== Escherichia coli Uncharacterized GST-like protein YibF (yibF) [P0ACA1] ==

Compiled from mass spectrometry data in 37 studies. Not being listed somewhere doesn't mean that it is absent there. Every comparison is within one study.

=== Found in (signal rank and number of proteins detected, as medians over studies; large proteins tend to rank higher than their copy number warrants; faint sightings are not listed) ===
* biofilm — #490 of 2100 (2 studies, 280 to 700)
* cultured cells (Escherichia coli with Escherichia virus T7) — #1000 of 2700 (1 study)
* cultured cells — #960 of 2000 (27 studies, middle half 720 to 1300)
* cultured cells (Escherichia coli with Escherichia phage hildybeyeler) — #1200 of 2400 (1 study)

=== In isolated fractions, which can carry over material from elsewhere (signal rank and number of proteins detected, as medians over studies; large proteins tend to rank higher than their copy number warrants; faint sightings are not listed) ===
* cultured cells, soluble fraction — #420 of 2100 (1 study)
* cultured cells, insoluble fraction — #560 of 2200 (1 study)

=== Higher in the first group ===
* aerobic vs anaerobic growth, wild type, in Escherichia coli K-12 MG1655 cells grown in MOPS glucose minimal medium: 2.3-fold (n=3)
* 2,2'-dipyridyl (iron chelation) vs no chelator, in tusA deletion, in Escherichia coli BW25113 cells grown anaerobically in LB with nitrate: 1.9-fold (n=3)

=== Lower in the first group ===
* CP4-57 prophage deletion vs wild type, both with pMW118 vector, in Escherichia coli BW25113 cultures carrying the pMW118 vector: 1.8-fold (n=3)
* editing-deficient IleRS vs wild-type IleRS, both with clpB deletion and valine added, in Escherichia coli K-12 cells: 2.2-fold (n=4)
* editing-deficient IleRS vs wild-type IleRS, both with clpB deletion and norvaline added, in Escherichia coli K-12 cells: 1.9-fold (n=4)
* valine added vs no addition, editing-deficient IleRS with clpB deletion, in Escherichia coli K-12 cells: 2.1-fold (n=4)
* norvaline added vs no addition, editing-deficient IleRS with clpB deletion, in Escherichia coli K-12 cells: 2.2-fold (n=4); this study has 2 more such comparisons
* 90 min outgrowth vs stationary phase (0 min), in Escherichia coli K-12 cells growing in LB: 7-fold (n=2)
* early stationary phase vs exponential phase, in Escherichia coli K-12 DH5α cells grown in M9LB medium: 1.4-fold (n=3)
* sdsR deletion vs wild type, in Escherichia coli K-12 MG1655 cells grown in Gutnick minimal medium and nitrogen-starved for 24 h: 1.4-fold (n=3)
* hfq deletion vs wild type, in Escherichia coli K-12 MG1655 cells grown in Gutnick minimal medium and nitrogen-starved for 24 h: 1.9-fold (n=3)
* lon E240K suppressor vs rnpA49 parent, both at 30 C, in Escherichia coli K-12 MG1655 cultures: 1.4-fold (n=2)
* corramycin (0.125x MIC) vs DMSO, in Escherichia coli ATCC 25922 cells grown in LB to early stationary phase: 2.4-fold (n=4)
* K4M* strain vs K4e parental strain, during mevalonate production, in engineered formatotrophic Escherichia coli K4 strains carrying the mevalonate pathway plasmid: 2.8-fold (n=4)
* evolved K4Me1 vs K4e parental strain, during mevalonate production, in engineered formatotrophic Escherichia coli K4 strains carrying the mevalonate pathway plasmid: 1.6-fold (n=4)
* evolved K4Me2 vs K4e parental strain, during mevalonate production, in engineered formatotrophic Escherichia coli K4 strains carrying the mevalonate pathway plasmid: 5.4-fold (n=4)
* K4M* strain vs K4e parental strain, in engineered formatotrophic Escherichia coli K4 strains: 2-fold (n=3); this study has 2 more such comparisons